Title: LY6D – Lymphocyte antigen 6D in Homo sapiens [Q14210]

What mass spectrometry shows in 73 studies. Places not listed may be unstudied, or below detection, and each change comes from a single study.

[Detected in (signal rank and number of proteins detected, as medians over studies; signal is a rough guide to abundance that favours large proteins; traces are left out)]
stratum corneum; no. 72 of 3500 (1 study)
esophageal epithelium; no. 110 of 2500 (1 study)
sweat; no. 86 of 920 (2 studies, 82 to 90)
head and neck squamous cell carcinoma tumor; no. 300 of 9200 (1 study)
saliva (microbial community with Homo sapiens); no. 120 of 1400 (1 study)
skin organoid epidermis; no. 480 of 7100 (1 study)
pancreatic ductal adenocarcinoma cells; no. 340 of 1400 (1 study)
saliva; no. 240 of 690 (4 studies, 180 to 350)
A431 cells; no. 900 of 7900 (3 studies, 390 to 1500)
epidermis; no. 480 of 2200 (2 studies, 400 to 560)
buccal epithelial cells; no. 230 of 440 (1 study)
cervix; no. 260 of 460 (1 study)
urine; no. 510 of 1700 (8 studies, middle half 280 to 650)
sputum; no. 650 of 1900 (2 studies, 500 to 790)
nasal secretions; no. 570 of 1400 (1 study)
colon organoids; no. 840 of 2200 (1 study)
uterine fluid; no. 880 of 2400 (1 study)
esophagus; no. 1400 of 5800 (3 studies, 120 to 1900)
urinary bladder; no. 780 of 1600 (1 study)
bronchial epithelial cells; no. 1400 of 4600 (2 studies, 880 to 1900)
tonsil; no. 1000 of 2200 (1 study)
melanoma; no. 1700 of 6100 (2 studies, 890 to 2600)
skin; no. 1300 of 3400 (10 studies, middle half 730 to 1600)
alveoli; no. 840 of 1400 (1 study)
amniotic fluid cells; no. 1100 of 2200 (2 studies, 740 to 1400)
bronchial epithelial cells (Homo sapiens with Severe acute respiratory syndrome-related coronavirus); no. 1700 of 5400 (1 study)
nasal epithelium ALI culture (Homo sapiens with Severe acute respiratory syndrome coronavirus 2); no. 1600 of 4300 (1 study)
nasal epithelium ALI culture; no. 1600 of 4300 (1 study)
gastric tumor stroma; no. 1000 of 1500 (1 study)
metastatic pancreatic ductal adenocarcinoma tumor; no. 2200 of 7000 (1 study)
oral squamous cell carcinoma tissue; no. 1100 of 1700 (1 study)
small airway; no. 1400 of 2600 (1 study)
epithelium overlying fibroblastic foci; no. 1400 of 2500 (1 study)
dental plaque (microbial community with Homo sapiens); no. 1600 of 2500 (1 study)
A431/CCKBR cells; no. 1900 of 3500 (1 study)
honeycomb cyst airway; no. 2000 of 3500 (1 study)
transplanted colon organoids; no. 2700 of 6700 (1 study)
bronchial epithelial cells (Homo sapiens with Severe acute respiratory syndrome coronavirus 2); no. 2500 of 5400 (1 study)
fibroblastic foci; no. 1900 of 2700 (1 study)
NCI-H292 cells; no. 2900 of 6000 (1 study)
urothelial tumor cells; no. 2300 of 3700 (1 study)
oral squamous cell carcinoma; no. 2800 of 4600 (1 study)
SW1990 cells; no. 4300 of 7000 (1 study)
MDA-MB-468 cells; no. 6400 of 11000 (1 study)
Merkel cell carcinoma xenograft tumor (Homo sapiens with Mus musculus); no. 7100 of 11000 (1 study)

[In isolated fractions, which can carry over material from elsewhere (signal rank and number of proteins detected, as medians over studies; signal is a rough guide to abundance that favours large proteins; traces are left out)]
skin, amyloid fibril extract; no. 65 of 1900 (1 study)
saliva, extracellular vesicles; no. 120 of 1100 (1 study)
BxPC-3 cells, culture medium; no. 390 of 2600 (1 study)
urine, extracellular vesicles; no. 380 of 2100 (2 studies, 330 to 420)

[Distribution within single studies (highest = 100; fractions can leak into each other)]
upper aerodigestive tract cancer cell lines 100, pancreas cancer cell lines 30, urinary tract cancer cells 14, esophagus cancer cell lines 11, down to bone cancer cell lines 4
A431 cells 100

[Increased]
extracellular vesicles isolated from human amniotic fluid; term vs second trimester gestation: 5.5x (n=6)
primary normal human bronchial epithelial cells (NHBE) grown in culture; DZNep vs vehicle, mock-infected: 1.7x (n=6)
skin biopsies of human volunteers and psoriasis patients; psoriatic lesional skin vs healthy skin: 2.8x (n=5)
skin biopsies of human volunteers and psoriasis patients; lesional vs normally looking skin of psoriasis patients: 2.2x (n=5)
urine of adult people; CKD stage 5 vs CKD stage 1: 4.2x (n=9)
urine of people in living kidney transplantation; recipients 4 weeks after transplantation vs donors before transplantation: 2.2x (n=23)
urine of people in living kidney transplantation; recipients 1 year after transplantation vs donors before transplantation: 5.3x (n=4)

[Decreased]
human 22Rv1 prostate cancer cells vs human RWPE-1 benign prostate epithelial cells; 22Rv1 prostate cancer cells vs benign RWPE-1 cells, both in MEM: quantified only in RWPE-1 MEM (n=3)
human HCC827 lung adenocarcinoma cells; gefitinib-resistant HCC827/GR vs parental HCC827: quantified only in HCC827 parental (n=3)
human LNCaP prostate cancer cells vs human RWPE-1 benign prostate epithelial cells; LNCaP prostate cancer cells vs benign RWPE-1 cells, both in MEM: quantified only in RWPE-1 MEM (n=3)
human MDA-MB-468 breast cancer cells; CD44 siRNA knockdown vs control: 1.5x (n=3)
human PC3 prostate cancer cells vs human RWPE-1 benign prostate epithelial cells; PC3 prostate cancer cells vs benign RWPE-1 cells, both in MEM: quantified only in RWPE-1 MEM (n=3)
full-thickness skin biopsies from leg wounds of healthy older adults; 2 days after wounding vs 1 day after wounding: 1.6x (n=14)
full-thickness skin biopsies from leg wounds of healthy older adults; 7 days after wounding vs 1 day after wounding: 1.6x (n=14)

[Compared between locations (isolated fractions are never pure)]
laser-capture microdissected formalin-fixed lung tissue from humans; fibroblastic foci vs IPF alveoli: 2.8x lower (n=12)
Homo sapiens; tumor cell regions vs cancer-associated fibroblast regions: 3.7x lower (n=3)